**ISM1 (Isoleucine--tRNA ligase, mitochondrial), Saccharomyces cerevisiae**

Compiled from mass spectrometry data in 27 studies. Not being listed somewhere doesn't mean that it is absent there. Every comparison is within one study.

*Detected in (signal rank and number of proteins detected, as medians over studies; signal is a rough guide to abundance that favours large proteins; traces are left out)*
- cultured cells; rank 1900 of 3800 (18 studies, middle half 1500 to 2100)

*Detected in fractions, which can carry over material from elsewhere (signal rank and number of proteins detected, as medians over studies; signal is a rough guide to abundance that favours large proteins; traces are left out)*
- cultured cells, mitochondria; rank 670 of 2800 (5 studies, 140 to 1000)

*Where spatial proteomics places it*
- mitochondrion; yeast cells

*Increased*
- 2 h glycerol at 37°C vs glucose, wild type [Saccharomyces cerevisiae BY4741 cells]: 2.3-fold (n=4)

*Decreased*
- nitrogen limitation (C/N 30) vs carbon limitation [Saccharomyces cerevisiae chemostat cultures at dilution rate 0.2 per hour]: 1.4-fold (n=2)
- nitrogen limitation (C/N 50) vs carbon limitation [Saccharomyces cerevisiae chemostat cultures at dilution rate 0.2 per hour]: 1.8-fold (n=2)
- nitrogen limitation (C/N 115) vs carbon limitation [Saccharomyces cerevisiae chemostat cultures at dilution rate 0.2 per hour]: 2.2-fold (n=2)
- 2 h recovery vs YPE growth, wild type [Saccharomyces cerevisiae cells]: 1.6-fold (n=3)
- prior heat shock vs no heat shock, 20 h glucose starvation [haploid Saccharomyces cerevisiae cells grown in SCD medium]: 1.8-fold (n=4)

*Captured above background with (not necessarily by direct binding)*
- FLAG-tagged Jlp2 pull-down vs HA-tagged Jlp2 control [anti-FLAG pull-downs from Saccharomyces cerevisiae cells]: 7.4-fold (n=4)